== Hnmt (Histamine N-methyltransferase), Rattus norvegicus [Q01984] ==

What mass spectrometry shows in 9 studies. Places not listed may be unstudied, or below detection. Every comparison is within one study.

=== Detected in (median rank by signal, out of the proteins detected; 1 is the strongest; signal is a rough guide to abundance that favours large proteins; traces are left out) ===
urine — #440 of 1900 (1 study)
kidney — #1100 of 5100 (5 studies, 610 to 3900)
kidney tubules — #1900 of 5900 (1 study)
lateral septum — #2000 of 3800 (1 study)
frontal cortex — #3000 of 4800 (1 study)
glomerulus — #4000 of 6200 (1 study)

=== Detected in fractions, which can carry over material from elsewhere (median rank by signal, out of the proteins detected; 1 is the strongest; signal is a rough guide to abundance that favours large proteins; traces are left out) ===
juxtamedullary renal cortex, depleted of abundant proteins — #310 of 1500 (1 study)

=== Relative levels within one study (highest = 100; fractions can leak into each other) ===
kidney 100

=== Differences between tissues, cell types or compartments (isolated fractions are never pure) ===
kidney vs lung, in Rattus norvegicus: quantified only in kidney (n=8, technical repeats)
lung vs kidney, in Rattus norvegicus: quantified only in kidney (n=4)
testis vs kidney, in Rattus norvegicus: quantified only in kidney (n=4)